ME3 Malic enzyme, Gallus gallus

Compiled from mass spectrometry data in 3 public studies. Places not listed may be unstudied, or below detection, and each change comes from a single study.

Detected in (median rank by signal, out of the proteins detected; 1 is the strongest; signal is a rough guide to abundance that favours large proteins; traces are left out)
- brain  rank 2500 of 6300 (1 study)
- chondrogenic micromass culture  rank 3300 of 5900 (1 study)

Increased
- day 15 vs day 1 of chondrogenic culture, in chondrogenic micromass cultures from chicken embryonic limb bud chondroprogenitor cells: 2.2x (n=3)
- day 6 vs day 1 of chondrogenic culture, in chondrogenic micromass cultures from chicken embryonic limb bud chondroprogenitor cells: 2.6x (n=3)

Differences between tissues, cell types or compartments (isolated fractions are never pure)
- migrasomes (trypsin) vs cell body, in Gallus gallus embryo cells: 1.5x higher (n=2)